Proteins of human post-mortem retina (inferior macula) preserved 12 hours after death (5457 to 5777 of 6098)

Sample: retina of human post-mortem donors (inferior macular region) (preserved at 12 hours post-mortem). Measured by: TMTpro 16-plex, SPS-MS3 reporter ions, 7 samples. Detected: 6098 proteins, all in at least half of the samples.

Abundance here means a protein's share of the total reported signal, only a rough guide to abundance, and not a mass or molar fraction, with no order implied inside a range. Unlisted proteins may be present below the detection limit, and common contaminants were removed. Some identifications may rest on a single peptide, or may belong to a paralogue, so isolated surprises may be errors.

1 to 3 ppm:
symbol	name
AATF	Protein AATF
ABCC4	ATP-binding cassette sub-family C member 4
ABCC5	ATP-binding cassette sub-family C member 5
ABHD17A	Alpha/beta hydrolase domain-containing protein 17A
ADCK1	AarF domain-containing protein kinase 1
ADCY8	Adenylate cyclase type 8
AGAP11	Arf-GAP with GTPase, ANK repeat and PH domain-containing protein 11
AKR1C1	Aldo-keto reductase family 1 member C1
ALDH1A3	Retinaldehyde dehydrogenase 3
AMN1	Protein AMN1 homolog
ANKHD1	Ankyrin repeat and KH domain-containing protein 1
ANKRD12	Ankyrin repeat domain-containing protein 12
ANKRD13A	Ankyrin repeat domain-containing protein 13A
ANKRD13D	Ankyrin repeat domain-containing protein 13D
ANKRD16	Ankyrin repeat domain-containing protein 16
ARAF	Serine/threonine-protein kinase A-Raf
ARGLU1	Arginine and glutamate-rich protein 1
ARHGAP42	Rho GTPase-activating protein 42
ARHGEF18	Rho guanine nucleotide exchange factor 18
ARHGEF28	Rho guanine nucleotide exchange factor 28
ASCC3	Activating signal cointegrator 1 complex subunit 3
ASF1A	Histone chaperone ASF1A
ASTN1	Astrotactin-1
ATP11A	Phospholipid-transporting ATPase IH
ATP9B	Probable phospholipid-transporting ATPase IIB
AUP1	Lipid droplet-regulating VLDL assembly factor AUP1
B4GALT7	Beta-1,4-galactosyltransferase 7
BAG4	BAG family molecular chaperone regulator 4
BAZ2A	Bromodomain adjacent to zinc finger domain protein 2A
BCL7B	B-cell CLL/lymphoma 7 protein family member B
BICD2	Protein bicaudal D homolog 2
BLOC1S6	Biogenesis of lysosome-related organelles complex 1 subunit 6
BMS1	Ribosome biogenesis protein BMS1 homolog
BRAT1	Integrator complex assembly factor BRAT1
BRD1	Bromodomain-containing protein 1
BTBD1	BTB/POZ domain-containing protein 1
C1QC	Complement C1q subcomponent subunit C
C1S	Complement C1s subcomponent
C6	Complement component C6
CBLL1	E3 ubiquitin-protein ligase Hakai
CBX4	E3 SUMO-protein ligase CBX4
CCDC126	Coiled-coil domain-containing protein 126
CCDC32	Coiled-coil domain-containing protein 32
CDC27	Cell division cycle protein 27 homolog
CDK14	Cyclin-dependent kinase 14
CDK17	Cyclin-dependent kinase 17
CEP250	Centrosome-associated protein CEP250
CEP43	Centrosomal protein 43
CEP76	Centrosomal protein of 76 kDa
CIC	Protein capicua homolog
CLCN4	H(+)/Cl(-) exchange transporter 4
CNGA3	Cyclic nucleotide-gated channel alpha-3
CNOT11	CCR4-NOT transcription complex subunit 11
CORO2A	Coronin-2A
CPNE2	Copine-2
CPSF4	Cleavage and polyadenylation specificity factor subunit 4
CPT1B	Carnitine O-palmitoyltransferase 1, muscle isoform
CSNK1E	Casein kinase I isoform epsilon
CUEDC1	CUE domain-containing protein 1
CUEDC2	CUE domain-containing protein 2
DAGLB	Diacylglycerol lipase-beta
DCAF11	DDB1- and CUL4-associated factor 11
DDB2	DNA damage-binding protein 2
DDX10	Probable ATP-dependent RNA helicase DDX10
DDX19A	ATP-dependent RNA helicase DDX19A
DDX20	Probable ATP-dependent RNA helicase DDX20
DENND1A	DENN domain-containing protein 1A
DENND4B	DENN domain-containing protein 4B
DEPDC5	GATOR1 complex protein DEPDC5
DGKH	Diacylglycerol kinase eta
DHRS13	Dehydrogenase/reductase SDR family member 13
DHX8	ATP-dependent RNA helicase DHX8
DOCK6	Dedicator of cytokinesis protein 6
DPH2	2-(3-amino-3-carboxypropyl)histidine synthase subunit 2
DPH5	Diphthine methyl ester synthase
DVL1	Segment polarity protein dishevelled homolog DVL-1
ECD	Protein ecdysoneless homolog
ECE2	Endothelin-converting enzyme 2
EHMT1	Histone-lysine N-methyltransferase EHMT1
EI24	Etoposide-induced protein 2.4 homolog
ELFN1	Protein ELFN1
EMB	Embigin
EML5	Echinoderm microtubule-associated protein-like 5
ENTPD4	Ectonucleoside triphosphate diphosphohydrolase 4
ENTPD5	Nucleoside diphosphate phosphatase ENTPD5
EPHA2	Ephrin type-A receptor 2
ERBB4	Receptor tyrosine-protein kinase erbB-4
ERCC1	DNA excision repair protein ERCC-1
EYS	Protein eyes shut homolog
FABP4	Fatty acid-binding protein, adipocyte
FAM171B	Protein FAM171B
FAM234B	Protein FAM234B
FBXO21	F-box only protein 21
FBXO41	F-box only protein 41
FCHO2	F-BAR domain only protein 2
FEZ1	Fasciculation and elongation protein zeta-1
FGD1	FYVE, RhoGEF and PH domain-containing protein 1
FHIP1B	FHF complex subunit HOOK-interacting protein 1B
FIG4	Polyphosphoinositide phosphatase
FIZ1	Flt3-interacting zinc finger protein 1
GALC	Galactocerebrosidase
GAN	Gigaxonin
GFER	FAD-linked sulfhydryl oxidase ALR
GGA2	ADP-ribosylation factor-binding protein GGA2
GIT2	ARF GTPase-activating protein GIT2
GKAP1	G kinase-anchoring protein 1
GLDC	Glycine dehydrogenase (decarboxylating), mitochondrial
GMFG	Glia maturation factor gamma
GOLT1B	Vesicle transport protein GOT1B
GPT2	Alanine aminotransferase 2
GRIA1	Glutamate receptor 1
GRIA3	Glutamate receptor 3
GRID1	Glutamate receptor ionotropic, delta-1
GRIN1	Glutamate receptor ionotropic, NMDA 1
GTF2A2	Transcription initiation factor IIA subunit 2
GTF3C2	General transcription factor 3C polypeptide 2
GTPBP3	5-taurinomethyluridine-[tRNA] synthase subunit GTPB3, mitochondrial
IGHMBP2	DNA-binding protein SMUBP-2
IGHV1-46	Immunoglobulin heavy variable 1-46
IGHV1OR15-9	Immunoglobulin heavy variable 1/OR15-9 (non-functional)
IGHV3-13	Immunoglobulin heavy variable 3-13
IGHV3-23	Immunoglobulin heavy variable 3-23
IGHV3-9	Immunoglobulin heavy variable 3-9
IGHV3OR16-12	Immunoglobulin heavy variable 3/OR16-12 (non-functional)
IGKV1-6	Immunoglobulin kappa variable 1-6
IGKV1-9	Immunoglobulin kappa variable 1-9
IGKV3-11	Immunoglobulin kappa variable 3-11
ING1	Inhibitor of growth protein 1
ING5	Inhibitor of growth protein 5
INTS15	Integrator complex subunit 15
INTS8	Integrator complex subunit 8
IPO4	Importin-4
IREB2	Iron-responsive element-binding protein 2
ITGA6	Integrin alpha-6
ITGA9	Integrin alpha-9
ITIH2	Inter-alpha-trypsin inhibitor heavy chain H2
JAK2	Tyrosine-protein kinase JAK2
KANK2	KN motif and ankyrin repeat domain-containing protein 2
KAT2B	Histone acetyltransferase KAT2B
KAT7	Histone acetyltransferase KAT7
KCTD18	BTB/POZ domain-containing protein KCTD18
KCTD5	BTB/POZ domain-containing protein KCTD5
KDELR2	ER lumen protein-retaining receptor 2
KDM1B	Lysine-specific histone demethylase 2
KIF21B	Kinesin-like protein KIF21B
KIF7	Kinesin-like protein KIF7
KIFC3	Kinesin-like protein KIFC3
KLHL9	Kelch-like protein 9
KMT2D	Histone-lysine N-methyltransferase 2D
LARP4	La-related protein 4
LARP6	La-related protein 6
LAS1L	Ribosomal biogenesis protein LAS1L
LRCH4	Leucine-rich repeat and calponin homology domain-containing protein 4
LRRC41	Leucine-rich repeat-containing protein 41
MACROD2	ADP-ribose glycohydrolase MACROD2
MAGED1	Melanoma-associated antigen D1
MANEAL	Glycoprotein endo-alpha-1,2-mannosidase-like protein
MAPK13	Mitogen-activated protein kinase 13
MBOAT2	Membrane-bound glycerophospholipid O-acyltransferase 2
MED1	Mediator of RNA polymerase II transcription subunit 1
MEGF8	Multiple epidermal growth factor-like domains protein 8
MEN1	Menin
METTL13	eEF1A lysine and N-terminal methyltransferase
METTL18	Histidine protein methyltransferase 1 homolog
MIB1	E3 ubiquitin-protein ligase MIB1
MICAL1	[F-actin]-monooxygenase MICAL1
MON1A	Vacuolar fusion protein MON1 homolog A
MORC2	ATPase MORC2
MORC3	MORC family CW-type zinc finger protein 3
MRC2	C-type mannose receptor 2
MRGBP	MRG/MORF4L-binding protein
MRPS18A	Large ribosomal subunit protein mL66
MYL12A	Myosin regulatory light chain 12A
MYL12B	Myosin regulatory light chain 12B
MYL4	Myosin light chain 4
MYO3B	Myosin-IIIb
NAA30	N-alpha-acetyltransferase 30
NAB2	NGFI-A-binding protein 2
NAV1	Neuron navigator 1
NEB	Nebulin
NEDD1	Protein NEDD1
NEK1	Serine/threonine-protein kinase Nek1
NIN	Ninein
NOL3	Nucleolar protein 3
NOP14	Nucleolar protein 14
NSUN5	28S rRNA (cytosine-C(5))-methyltransferase
NT5DC3	5'-nucleotidase domain-containing protein 3
NUDT1	Oxidized purine nucleoside triphosphate hydrolase
NUDT19	Acyl-coenzyme A diphosphatase NUDT19
NUP50	Nuclear pore complex protein Nup50
OGFOD1	Prolyl 3-hydroxylase OGFOD1
OGFR	Opioid growth factor receptor
PAAF1	Proteasomal ATPase-associated factor 1
PAK5	Serine/threonine-protein kinase PAK 5
PALM2AKAP2	PALM2-AKAP2 fusion protein
PAN2	PAN2-PAN3 deadenylation complex catalytic subunit PAN2
PATZ1	POZ-, AT hook-, and zinc finger-containing protein 1
PET100	Protein PET100 homolog, mitochondrial
PEX16	Peroxisomal membrane protein PEX16
PGGT1B	Geranylgeranyl transferase type-1 subunit beta
PHC3	Polyhomeotic-like protein 3
PHKA1	Phosphorylase b kinase regulatory subunit alpha, skeletal muscle isoform
PHLPP2	PH domain leucine-rich repeat-containing protein phosphatase 2
PI4KB	Phosphatidylinositol 4-kinase beta
PICK1	PRKCA-binding protein
PIGB	GPI alpha-1,2-mannosyltransferase 3
PIKFYVE	1-phosphatidylinositol 3-phosphate 5-kinase
PIP4P1	Type 1 phosphatidylinositol 4,5-bisphosphate 4-phosphatase
PIP5K1A	Phosphatidylinositol 4-phosphate 5-kinase type-1 alpha
PLD2	Phospholipase D2
PLOD1	Procollagen-lysine,2-oxoglutarate 5-dioxygenase 1
POLR2F	DNA-directed RNA polymerases I, II, and III subunit RPABC2
POLR3GL	DNA-directed RNA polymerase III subunit RPC7-like
POMT1	Protein O-mannosyl-transferase 1
PON1	Serum paraoxonase/arylesterase 1
PPP2R2C	Serine/threonine-protein phosphatase 2A 55 kDa regulatory subunit B gamma isoform
PRKCI	Protein kinase C iota type
PRKD3	Serine/threonine-protein kinase D3
PRR36	Proline-rich protein 36
PYCARD	Apoptosis-associated speck-like protein containing a CARD
PYROXD1	Pyridine nucleotide-disulfide oxidoreductase domain-containing protein 1
PYURF	Protein preY, mitochondrial
RAB11A	Ras-related protein Rab-11A
RAB11FIP5	Rab11 family-interacting protein 5
RAB22A	Ras-related protein Rab-22A
RAB36	Ras-related protein Rab-36
RAI1	Retinoic acid-induced protein 1
RAVER1	Ribonucleoprotein PTB-binding 1
RBFA	Putative ribosome-binding factor A, mitochondrial
RBM19	Probable RNA-binding protein 19
RBM23	Probable RNA-binding protein 23
RIC8B	Chaperone Ric-8B
RIGI	Antiviral innate immune response receptor RIG-I
RIMS2	Regulating synaptic membrane exocytosis protein 2
RORB	Nuclear receptor ROR-beta
RPS6KA1	Ribosomal protein S6 kinase alpha-1
RPS6KA2	Ribosomal protein S6 kinase alpha-2
RRAGD	Ras-related GTP-binding protein D
SAA2	Serum amyloid A-2 protein
SAAL1	Protein SAAL1
SARDH	Sarcosine dehydrogenase, mitochondrial
SCAP	Sterol regulatory element-binding protein cleavage-activating protein
SCG2	Secretogranin-2
SCYL3	Protein-associating with the carboxyl-terminal domain of ezrin
SENP2	Sentrin-specific protease 2
SENP7	Sentrin-specific protease 7
SERPINA6	Corticosteroid-binding globulin
SERPIND1	Heparin cofactor 2
SESN2	Sestrin-2
SHISA4	Protein shisa-4
SLAIN2	SLAIN motif-containing protein 2
SLC1A7	Excitatory amino acid transporter 5
SLC25A36	Solute carrier family 25 member 36
SLC2A4	Solute carrier family 2, facilitated glucose transporter member 4
SLC38A10	Solute carrier family 38 member 10
SLC5A6	Sodium-dependent multivitamin transporter
SMARCA1	SWI/SNF-related matrix-associated actin-dependent regulator of chromatin subfamily A member 1
SMARCC1	SWI/SNF complex subunit SMARCC1
SNAPIN	SNARE-associated protein Snapin
SNX14	Sorting nexin-14
SNX25	Sorting nexin-25
SOAT1	Sterol O-acyltransferase 1
SP4	Transcription factor Sp4
SPECC1	Cytospin-B
SSR2	Translocon-associated protein subunit beta
STAT5A	Signal transducer and activator of transcription 5A
STBD1	Starch-binding domain-containing protein 1
STEEP1	STING ER exit protein
STIM2	Stromal interaction molecule 2
STK24	Serine/threonine-protein kinase 24
STK4	Serine/threonine-protein kinase 4
SYT6	Synaptotagmin-6
TADA2B	Transcriptional adapter 2-beta
TAF5L	TAF5-like RNA polymerase II p300/CBP-associated factor-associated factor 65 kDa subunit 5L
TBC1D22A	TBC1 domain family member 22A
TBL3	Transducin beta-like protein 3
TCTN2	Tectonic-2
TCTN3	Tectonic-3
TENM2	Teneurin-2
TERF1	Telomeric repeat-binding factor 1
TEX10	Testis-expressed protein 10
TH	Tyrosine 3-monooxygenase
THAP12	52 kDa repressor of the inhibitor of the protein kinase
TIMM17A	Mitochondrial import inner membrane translocase subunit Tim17-A
TIMP3	Metalloproteinase inhibitor 3
TMEM177	Transmembrane protein 177
TMEM259	Membralin
TNRC6B	Trinucleotide repeat-containing gene 6B protein
TNS2	Tensin-2
TPGS1	Tubulin polyglutamylase complex subunit 1
TRIM56	E3 ubiquitin-protein ligase TRIM56
TRPV2	Transient receptor potential cation channel subfamily V member 2
TSC1	Hamartin
TTC28	Tetratricopeptide repeat protein 28
TTPAL	Alpha-tocopherol transfer protein-like
TXNDC15	Thioredoxin domain-containing protein 15
TYW1	S-adenosyl-L-methionine-dependent tRNA 4-demethylwyosine synthase TYW1
UBAP2	Ubiquitin-associated protein 2
UBFD1	Ubiquitin domain-containing protein UBFD1
UIMC1	BRCA1-A complex subunit RAP80
URI1	Unconventional prefoldin RPB5 interactor 1
USP34	Ubiquitin carboxyl-terminal hydrolase 34
UTP18	U3 small nucleolar RNA-associated protein 18 homolog
VASH1	Tubulinyl-Tyr carboxypeptidase 1
WASHC2C	WASH complex subunit 2C
WDR36	WD repeat-containing protein 36
WDR43	WD repeat-containing protein 43
WDTC1	WD and tetratricopeptide repeats protein 1
WIZ	Protein Wiz
WWP2	NEDD4-like E3 ubiquitin-protein ligase WWP2
WWTR1	WW domain-containing transcription regulator protein 1
YEATS2	YEATS domain-containing protein 2
YTHDC2	3'-5' RNA helicase YTHDC2
ZBTB4	Zinc finger and BTB domain-containing protein 4
ZFYVE26	Zinc finger FYVE domain-containing protein 26
ZMIZ2	Zinc finger MIZ domain-containing protein 2
ZNF281	Zinc finger protein 281
ZNF362	Zinc finger protein 362
ZNF592	Zinc finger protein 592
ZNF800	Zinc finger protein 800
ZNF830	Zinc finger protein 830